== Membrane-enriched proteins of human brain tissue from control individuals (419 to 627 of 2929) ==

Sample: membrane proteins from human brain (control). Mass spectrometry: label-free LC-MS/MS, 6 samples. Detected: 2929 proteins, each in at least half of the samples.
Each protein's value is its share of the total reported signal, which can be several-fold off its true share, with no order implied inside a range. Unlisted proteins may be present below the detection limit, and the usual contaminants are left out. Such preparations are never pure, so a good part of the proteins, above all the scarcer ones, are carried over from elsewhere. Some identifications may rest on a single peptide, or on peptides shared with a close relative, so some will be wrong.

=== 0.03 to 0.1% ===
symbol,protein_id,protein,usual_location
AIFM1,O95831,"Apoptosis-inducing factor 1, mitochondrial",mitochondrion and cytoplasm
ALCAM,Q13740,CD166 antigen,cell membrane and cell projection
ARHGDIA,P52565,Rho GDP-dissociation inhibitor 1,cytoplasm
BDH1,Q02338,"D-beta-hydroxybutyrate dehydrogenase, mitochondrial",mitochondrion
CA2,P00918,Carbonic anhydrase 2,cytoplasm and cell membrane
CADM1,Q9BY67,Cell adhesion molecule 1,cell membrane and synapse
CAPZB,P47756,F-actin-capping protein subunit beta,cytoplasm and cytoskeleton
CHL1,O00533,Neural cell adhesion molecule L1-like protein,cell membrane and secreted
CNTNAP2,Q9UHC6,Contactin-associated protein-like 2,membrane and cell projection
CORO1A,P31146,Coronin-1A,cytoplasm and cytoskeleton
DCTN2,Q13561,Dynactin subunit 2,cytoplasm and cytoskeleton
EFHD2,Q96C19,EF-hand domain-containing protein D2,membrane raft
FABP3,P05413,"Fatty acid-binding protein, heart",cytoplasm
HYOU1,Q9Y4L1,Hypoxia up-regulated protein 1,endoplasmic reticulum
MACF1,Q9UPN3,"Microtubule-actin cross-linking factor 1, isoforms 1/2/3/4/5",cytoplasm and cytoskeleton
MAP2K1,Q02750,Dual specificity mitogen-activated protein kinase kinase 1,cytoplasm and cytoskeleton
NDRG1,Q92597,Protein NDRG1,cytoplasm and cytosol
NDUFB10,O96000,NADH dehydrogenase [ubiquinone] 1 beta subcomplex subunit 10,mitochondrion
NDUFV2,P19404,"NADH dehydrogenase [ubiquinone] flavoprotein 2, mitochondrial",mitochondrion
NIPSNAP1,Q9BPW8,Protein NipSnap homolog 1,mitochondrion
OMG,P23515,Oligodendrocyte-myelin glycoprotein,cell membrane
PLXNA1,Q9UIW2,Plexin-A1,cell membrane
PRKCSH,P14314,Glucosidase 2 subunit beta,endoplasmic reticulum
RAB6B,Q9NRW1,Ras-related protein Rab-6B,Golgi and endoplasmic reticulum
RALA,P11233,Ras-related protein Ral-A,cell membrane and cleavage furrow
SCAMP1,O15126,Secretory carrier-associated membrane protein 1,Golgi and recycling endosome membrane
SCRN1,Q12765,Secernin-1,cytoplasm
SLC30A3,Q99726,Probable proton-coupled zinc antiporter SLC30A3,cytoplasmic vesicle and secretory vesicle
SLC6A1,P30531,Sodium- and chloride-dependent GABA transporter 1,cell membrane and presynapse
STIP1,P31948,Stress-induced-phosphoprotein 1,cytoplasm and nucleus
TMEM30A,Q9NV96,Cell cycle control protein 50A,membrane and cell membrane
TMOD2,Q9NZR1,Tropomodulin-2,cytoplasm and cytoskeleton
TRAP1,Q12931,"Heat shock protein 75 kDa, mitochondrial",mitochondrion
UBE2N,P61088,Ubiquitin-conjugating enzyme E2 N,nucleus and cytoplasm
VPS35,Q96QK1,Vacuolar protein sorting-associated protein 35,cytoplasm and membrane

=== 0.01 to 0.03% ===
symbol,accession,description,usual_location
AARS1,P49588,"Alanine--tRNA ligase, cytoplasmic",cytoplasm and nucleus
ACLY,P53396,ATP-citrate synthase,cytoplasm and cytosol
ACSL6,Q9UKU0,Long-chain-fatty-acid--CoA ligase 6,mitochondrion and peroxisome
ACTN2,P35609,Alpha-actinin-2,cytoplasm and myofibril
ADD3,Q9UEY8,Gamma-adducin,cytoplasm and cytoskeleton
AHCY,P23526,Adenosylhomocysteinase,cytoplasm and melanosome
AK1,P00568,Adenylate kinase isoenzyme 1,cytoplasm
AKAP12,Q02952,A-kinase anchor protein 12,cytoplasm and cell cortex
AKR1B1,P15121,Aldo-keto reductase family 1 member B1,cytoplasm
AP2S1,P53680,AP-2 complex subunit sigma,cell membrane and membrane
AP3B2,Q13367,AP-3 complex subunit beta-2,cytoplasmic vesicle and clathrin-coated vesicle membrane
ARHGAP1,Q07960,Rho GTPase-activating protein 1,cytoplasm
ARPC1A,Q92747,Actin-related protein 2/3 complex subunit 1A,cytoplasm and cytoskeleton
ARPC2,O15144,Actin-related protein 2/3 complex subunit 2,cytoplasm and cytoskeleton
ARPC4,P59998,Actin-related protein 2/3 complex subunit 4,cytoplasm and cytoskeleton
ATP1B3,P54709,Sodium/potassium-transporting ATPase subunit beta-3,apical cell membrane and basolateral cell membrane
ATP5IF1,Q9UII2,"ATPase inhibitor, mitochondrial",mitochondrion
ATP5ME,P56385,"ATP synthase F(0) complex subunit e, mitochondrial",mitochondrion
ATP5MK,Q96IX5,"ATP synthase F(0) complex subunit k, mitochondrial",mitochondrion
CADM4,Q8NFZ8,Cell adhesion molecule 4,membrane
CAMKV,Q8NCB2,CaM kinase-like vesicle-associated protein,cell membrane and cytoplasmic vesicle membrane
CAP2,P40123,Adenylyl cyclase-associated protein 2,cell membrane
CAPN1,P07384,Calpain-1 catalytic subunit,cytoplasm and cell membrane
CD81,P60033,CD81 antigen,cell membrane and basolateral cell membrane
CDH13,P55290,Cadherin-13,cell membrane and cytoplasm
CISD1,Q9NZ45,CDGSH iron-sulfur domain-containing protein 1,mitochondrion
CLDN11,O75508,Claudin-11,cell junction and tight junction
CNRIP1,Q96F85,CB1 cannabinoid receptor-interacting protein 1,
COX6B1,P14854,Cytochrome c oxidase subunit 6B1,mitochondrion
CPE,P16870,Carboxypeptidase E,cytoplasmic vesicle and secretory vesicle
CRYZ,Q08257,Quinone oxidoreductase,cytoplasm
CTBP1,Q13363,C-terminal-binding protein 1,cytoplasm and nucleus
CTNNA2,P26232,Catenin alpha-2,cell membrane and cytoplasm
CUL4B,Q13620,Cullin-4B,cytoplasm and nucleus
CYRIB,Q9NUQ9,CYFIP-related Rac1 interactor B,membrane and mitochondrion
DBN1,Q16643,Drebrin,cytoplasm and cell projection
DCLK1,O15075,Serine/threonine-protein kinase DCLK1,
DNAJC6,O75061,Auxilin,cytoplasmic vesicle and clathrin-coated vesicle
DPYSL4,O14531,Dihydropyrimidinase-related protein 4,cytoplasm
ECH1,Q13011,"Delta(3,5)-Delta(2,4)-dienoyl-CoA isomerase, mitochondrial",mitochondrion and peroxisome
EEF1A1,P68104,Elongation factor 1-alpha 1,cytoplasm and nucleus
EEF2,P13639,Elongation factor 2,cytoplasm and nucleus
EIF4A2,Q14240,Eukaryotic initiation factor 4A-II,
ERP29,P30040,Endoplasmic reticulum resident protein 29,endoplasmic reticulum and melanosome
ETFA,P13804,"Electron transfer flavoprotein subunit alpha, mitochondrial",mitochondrion
ETFDH,Q16134,"Electron transfer flavoprotein-ubiquinone oxidoreductase, mitochondrial",mitochondrion
EZR,P15311,Ezrin,apical cell membrane and cell projection
FAM162A,Q96A26,Protein FAM162A,mitochondrion
FLOT1,O75955,Flotillin-1,cell membrane and endosome
FXYD6,Q9H0Q3,FXYD domain-containing ion transport regulator 6,cell membrane
GARS1,P41250,Glycine--tRNA ligase,cytoplasm and cell projection
GDAP1,Q8TB36,Ganglioside-induced differentiation-associated protein 1,mitochondrion and cytoplasm
GDI2,P50395,Rab GDP dissociation inhibitor beta,cytoplasm and membrane
GET3,O43681,ATPase GET3,cytoplasm and endoplasmic reticulum
GJA1,P17302,Gap junction alpha-1 protein,cell membrane and cell junction
GLO1,Q04760,Lactoylglutathione lyase,
GNAZ,P19086,Guanine nucleotide-binding protein G(z) subunit alpha,membrane
GRB2,P62993,Growth factor receptor-bound protein 2,nucleus and cytoplasm
GRIA2,P42262,Glutamate receptor 2,cell membrane and postsynaptic cell membrane
GRM3,Q14832,Metabotropic glutamate receptor 3,cell membrane
HADH,Q16836,"Hydroxyacyl-coenzyme A dehydrogenase, mitochondrial",mitochondrion
HAGH,Q16775,"Hydroxyacylglutathione hydrolase, mitochondrial",mitochondrion and cytoplasm
HAPLN1,P10915,Hyaluronan and proteoglycan link protein 1,secreted and extracellular space
HEPACAM,Q14CZ8,Hepatic and glial cell adhesion molecule,cytoplasm and cell membrane
HINT1,P49773,Adenosine 5'-monophosphoramidase HINT1,cytoplasm and nucleus
HMOX2,P30519,Heme oxygenase 2,microsome membrane and endoplasmic reticulum
HNRNPK,P61978,Heterogeneous nuclear ribonucleoprotein K,cytoplasm and nucleus
HPCAL4,Q9UM19,Hippocalcin-like protein 4,
HPRT1,P00492,Hypoxanthine-guanine phosphoribosyltransferase,cytoplasm
HSD17B10,Q99714,3-hydroxyacyl-CoA dehydrogenase type-2,mitochondrion
HSPA2,P54652,Heat shock-related 70 kDa protein 2,cytoplasm and cytoskeleton
KBTBD11,O94819,Kelch repeat and BTB domain-containing protein 11,
KCNA1,Q09470,Potassium voltage-gated channel subfamily A member 1,cell membrane and membrane
KIF5C,O60282,Kinesin heavy chain isoform 5C,cytoplasm and cytoskeleton
KPNB1,Q14974,Importin subunit beta-1,cytoplasm and nucleus
LAMP2,P13473,Lysosome-associated membrane glycoprotein 2,lysosome and endosome membrane
LANCL1,O43813,Glutathione S-transferase LANCL1,cytoplasm and cell membrane
LANCL2,Q9NS86,LanC-like protein 2,nucleus and cytoplasm
LASP1,Q14847,LIM and SH3 domain protein 1,cytoplasm and cell cortex
LGI1,O95970,Leucine-rich glioma-inactivated protein 1,secreted and synapse
LRP1,Q07954,Prolow-density lipoprotein receptor-related protein 1,cell membrane and membrane
LRPPRC,P42704,"Leucine-rich PPR motif-containing protein, mitochondrial",mitochondrion and nucleus
LY6H,O94772,Lymphocyte antigen 6H,cell membrane
MAG,P20916,Myelin-associated glycoprotein,cell membrane and membrane raft
MAOA,P21397,Amine oxidase [flavin-containing] A,mitochondrion
MAP1LC3A,Q9H492,Microtubule-associated protein 1 light chain 3 alpha,cytoplasmic vesicle and autophagosome membrane
MAP6,Q96JE9,Microtubule-associated protein 6,cytoplasm and cytoskeleton
MGLL,Q99685,Monoglyceride lipase,cytoplasm and cytosol
MMUT,P22033,"Methylmalonyl-CoA mutase, mitochondrial",mitochondrion and cytoplasm
MT-ATP6,P00846,ATP synthase F(0) complex subunit a,mitochondrion
NCAN,O14594,Neurocan core protein,secreted
NCKAP1,Q9Y2A7,Nck-associated protein 1,cell membrane and cell projection
NCS1,P62166,Neuronal calcium sensor 1,Golgi and postsynaptic density
NDUFA2,O43678,NADH dehydrogenase [ubiquinone] 1 alpha subcomplex subunit 2,mitochondrion
NDUFA4,O00483,Cytochrome c oxidase subunit NDUFA4,mitochondrion
NDUFA5,Q16718,NADH dehydrogenase [ubiquinone] 1 alpha subcomplex subunit 5,mitochondrion
NDUFA6,P56556,NADH dehydrogenase [ubiquinone] 1 alpha subcomplex subunit 6,mitochondrion
NDUFB3,O43676,NADH dehydrogenase [ubiquinone] 1 beta subcomplex subunit 3,mitochondrion
NDUFB4,O95168,NADH dehydrogenase [ubiquinone] 1 beta subcomplex subunit 4,mitochondrion
NDUFB6,O95139,NADH dehydrogenase [ubiquinone] 1 beta subcomplex subunit 6,mitochondrion
NDUFB7,P17568,NADH dehydrogenase [ubiquinone] 1 beta subcomplex subunit 7,mitochondrion
NDUFB9,Q9Y6M9,NADH dehydrogenase [ubiquinone] 1 beta subcomplex subunit 9,mitochondrion
NDUFC2,O95298,NADH dehydrogenase [ubiquinone] 1 subunit C2,mitochondrion
NDUFS4,O43181,"NADH dehydrogenase [ubiquinone] iron-sulfur protein 4, mitochondrial",mitochondrion
NDUFS5,O43920,NADH dehydrogenase [ubiquinone] iron-sulfur protein 5,mitochondrion
NDUFS6,O75380,"NADH dehydrogenase [ubiquinone] iron-sulfur protein 6, mitochondrial",mitochondrion
NDUFS7,O75251,"NADH dehydrogenase [ubiquinone] iron-sulfur protein 7, mitochondrial",mitochondrion
NECTIN1,Q15223,Nectin-1,cell membrane and cell junction
NIPSNAP3A,Q9UFN0,Protein NipSnap homolog 3A,cytoplasm and cytosol
NME1,P15531,Nucleoside diphosphate kinase A,cytoplasm and nucleus
NRXN3,Q9Y4C0,Neurexin-3,presynaptic cell membrane
NTM,Q9P121,Neurotrimin,cell membrane
OTUB1,Q96FW1,Ubiquitin thioesterase OTUB1,cytoplasm
PAFAH1B1,P43034,Platelet-activating factor acetylhydrolase IB subunit beta,cytoplasm and cytoskeleton
PCCA,P05165,"Propionyl-CoA carboxylase alpha chain, mitochondrial",mitochondrion
PDCD6IP,Q8WUM4,Programmed cell death 6-interacting protein,cytoplasm and cytosol
PDE2A,O00408,"cGMP-dependent 3',5'-cyclic phosphodiesterase",cell membrane and mitochondrion
PDIA6,Q15084,Protein disulfide-isomerase A6,endoplasmic reticulum and cell membrane
PDXK,O00764,Pyridoxal kinase,cytoplasm and cytosol
PFKL,P17858,"ATP-dependent 6-phosphofructokinase, liver type",cytoplasm
PFN1,P07737,Profilin-1,cytoplasm and cytoskeleton
PFN2,P35080,Profilin-2,cytoplasm and cytoskeleton
PGM1,P36871,Phosphoglucomutase-1,cytoplasm
PGM2L1,Q6PCE3,"Glucose 1,6-bisphosphate synthase",cytoplasm and cytosol
PHGDH,O43175,D-3-phosphoglycerate dehydrogenase,
POTEKP,Q9BYX7,Putative beta-actin-like protein 3,cytoplasm and cytoskeleton
PPP2CB,P62714,Serine/threonine-protein phosphatase 2A catalytic subunit beta isoform,cytoplasm and nucleus
PPT1,P50897,Palmitoyl-protein thioesterase 1,lysosome and secreted
PRKAR2A,P13861,cAMP-dependent protein kinase type II-alpha regulatory subunit,cytoplasm and cell membrane
PRKAR2B,P31323,cAMP-dependent protein kinase type II-beta regulatory subunit,cytoplasm and cell membrane
PRKCA,P17252,Protein kinase C alpha type,cytoplasm and cell membrane
PRNP,P04156,Major prion protein,cell membrane and Golgi
PRXL2A,Q9BRX8,Peroxiredoxin-like 2A,cytoplasm and secreted
PSAT1,Q9Y617,Phosphoserine aminotransferase,
PSD3,Q9NYI0,PH and SEC7 domain-containing protein 3,cell membrane and cell projection
PTGDS,P41222,Prostaglandin-H2 D-isomerase,rough endoplasmic reticulum and nucleus
PTGES2,Q9H7Z7,Prostaglandin E synthase 2,Golgi and cytoplasm
RAB18,Q9NP72,Ras-related protein Rab-18,endoplasmic reticulum and Golgi
RAB21,Q9UL25,Ras-related protein Rab-21,endoplasmic reticulum and Golgi
RAB3C,Q96E17,Ras-related protein Rab-3C,cell membrane
RAB5B,P61020,Ras-related protein Rab-5B,cell membrane and early endosome membrane
RAB5C,P51148,Ras-related protein Rab-5C,cell membrane and early endosome membrane
RAC1,P63000,Ras-related C3 botulinum toxin substrate 1,cell membrane and melanosome
RAN,P62826,GTP-binding nuclear protein Ran,nucleus and cytoplasm
RHOB,P62745,Rho-related GTP-binding protein RhoB,late endosome membrane and cell membrane
RRAGC,Q9HB90,Ras-related GTP-binding protein C,cytoplasm and nucleus
RUFY3,Q7L099,Protein RUFY3,cytoplasm and endomembrane system
SCARB2,Q14108,Lysosome membrane protein 2,lysosome
SELENBP1,Q13228,Methanethiol oxidase,nucleus and cytoplasm
SEPTIN2,Q15019,Septin-2,cytoplasm and cytoskeleton
SEPTIN9,Q9UHD8,Septin-9,cytoplasm and cytoskeleton
SFXN3,Q9BWM7,Sideroflexin-3,mitochondrion
SH3GL3,Q99963,Endophilin-A3,cytoplasm and early endosome membrane
SKP1,P63208,S-phase kinase-associated protein 1,
SLC1A4,P43007,Neutral amino acid transporter A,membrane and melanosome
SLC44A2,Q8IWA5,Choline transporter-like protein 2,cell membrane and mitochondrion
SLC4A10,Q6U841,Sodium-driven chloride bicarbonate exchanger,basolateral cell membrane and apical cell membrane
SNTA1,Q13424,Alpha-1-syntrophin,cell membrane and sarcolemma
ST13,P50502,Hsc70-interacting protein,cytoplasm
STX12,Q86Y82,Syntaxin-12,endosome membrane and Golgi
TALDO1,P37837,Transaldolase,nucleus and cytoplasm
TF,P02787,Serotransferrin,secreted
TMEM65,Q6PI78,Transmembrane protein 65,cell membrane and mitochondrion
TPD52,P55327,Tumor protein D52,
TPM3,P06753,Tropomyosin alpha-3 chain,cytoplasm and cytoskeleton
TPP1,O14773,Tripeptidyl-peptidase 1,lysosome and melanosome
TPT1,P13693,Translationally-controlled tumor protein,cytoplasm
TRIM2,Q9C040,Tripartite motif-containing protein 2,cytoplasm
TTYH1,Q9H313,Protein tweety homolog 1,cell membrane
TXN,P10599,Thioredoxin,nucleus and cytoplasm
UBE2V1,Q13404,Ubiquitin-conjugating enzyme E2 variant 1,nucleus
UQCR10,Q9UDW1,Cytochrome b-c1 complex subunit 9,mitochondrion
VAT1,Q99536,Synaptic vesicle membrane protein VAT-1 homolog,cytoplasm and mitochondrion
WDR1,O75083,WD repeat-containing protein 1,cytoplasm and cytoskeleton